## Solanum lycopersicum A0A3Q7HIP9 Protein disulfide-isomerase

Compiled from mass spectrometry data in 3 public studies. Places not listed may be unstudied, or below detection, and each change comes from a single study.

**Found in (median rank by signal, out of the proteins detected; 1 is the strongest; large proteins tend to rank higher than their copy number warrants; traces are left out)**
* leaf — #100 of 2100 (1 study)
* stamen — #100 of 2100 (1 study)

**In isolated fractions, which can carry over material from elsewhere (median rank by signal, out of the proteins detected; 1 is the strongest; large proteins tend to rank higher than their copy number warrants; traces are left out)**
* phloem exudate — #81 of 1900 (1 study)